== Acyl-homoserine lactone acylase PvdQ (pvdQ) in Pseudomonas aeruginosa ==

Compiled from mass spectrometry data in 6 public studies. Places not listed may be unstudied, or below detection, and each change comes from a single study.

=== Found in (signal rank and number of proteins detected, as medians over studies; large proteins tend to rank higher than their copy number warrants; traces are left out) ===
pellicle biofilm [no. 1100 of 1800 (1 study)]
cultured cells [no. 1700 of 3400 (5 studies, 870 to 2900)]
intracellular in epithelial cells (Pseudomonas aeruginosa with Homo sapiens) [no. 2900 of 4200 (1 study)]

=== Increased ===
hydrogen peroxide (2 h) vs untreated 2 h control [Pseudomonas aeruginosa clinical isolate LESB58 grown in cation-adjusted Mueller-Hinton broth]: 86× (n=4)
nutrient-replete growth vs 48 h nitrogen starvation [Pseudomonas aeruginosa UCBPP-PA14 cells in MOPS minimal medium]: 39× (n=4)

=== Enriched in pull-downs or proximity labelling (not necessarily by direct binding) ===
20 µM D3 probe enrichment vs DMSO [streptavidin enrichments of D3 probe-labelled proteins from Pseudomonas aeruginosa PAO1 cells]: 18× (n=4)
50 µM D3 probe enrichment vs DMSO [streptavidin enrichments of D3 probe-labelled proteins from Pseudomonas aeruginosa PAO1 cells]: 29× (n=4)
100 µM D3 probe enrichment vs DMSO [streptavidin enrichments of D3 probe-labelled proteins from Pseudomonas aeruginosa PAO1 cells]: 36× (n=4)
10 µM D3 probe enrichment vs DMSO [streptavidin enrichments of D3 probe-labelled proteins from Pseudomonas aeruginosa PAO1 cells]: 3.8× (n=4)